# ncl-1 (B-box type zinc finger protein ncl-1), Caenorhabditis elegans [P34611]

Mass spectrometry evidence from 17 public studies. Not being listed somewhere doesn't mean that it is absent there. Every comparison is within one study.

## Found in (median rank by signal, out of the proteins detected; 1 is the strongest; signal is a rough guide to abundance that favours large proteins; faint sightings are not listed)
- whole animal  rank 1900 of 5000 (3 studies, 1400 to 2600)
- whole body  rank 2300 of 5100 (4 studies, 2100 to 3200)
- young adult  rank 2400 of 5200 (2 studies, 2100 to 2700)
- gonad  rank 1800 of 2700 (1 study)
- whole organism  rank 2900 of 5100 (3 studies, 1600 to 3000)

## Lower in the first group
- UV-B (60 mJ/cm2, 6 h) vs mock treatment — whole L1 larvae of Caenorhabditis elegans (wild type N2) — 1.7× (n=5)
- UV-B (60 mJ/cm2, 6 h) vs mock treatment — whole L1 larvae of Caenorhabditis elegans lin-52(n771) mutants — 1.8× (n=5)
- day 6 vs day 0, wild type — insoluble protein aggregates from Caenorhabditis elegans — 2.1× (n=3)
- added Sip1 vs no added chaperone — insoluble fraction of lysate from non-synchronized hsp-17 deletion Caenorhabditis elegans heated at 37 °C — 2.1× (n=4)
- day 15 vs day 1 of adulthood, wild type — whole adult C. elegans worms — quantified only in WT day 1 (n=4)
- ncl-1 RNAi vs control RNAi at adult day 6 — whole adult Caenorhabditis elegans worms fed E. coli HT115 — 3.6× (n=5)

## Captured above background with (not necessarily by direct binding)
- MEG-1::GFP pull-down vs untagged N2 control — anti-GFP pull-downs from embryos of Caenorhabditis elegans — 3.2× (n=2)
- UV-crosslinked vs non-crosslinked oligo(dT) capture, wild type — oligo(dT) pull-downs from young adult wild-type Caenorhabditis elegans worms — 28× (n=2)
- UV-crosslinked vs non-crosslinked oligo(dT) capture, vhl-1(ok161) mutant — oligo(dT) pull-downs from young adult vhl-1(ok161) mutant Caenorhabditis elegans worms — 25× (n=2)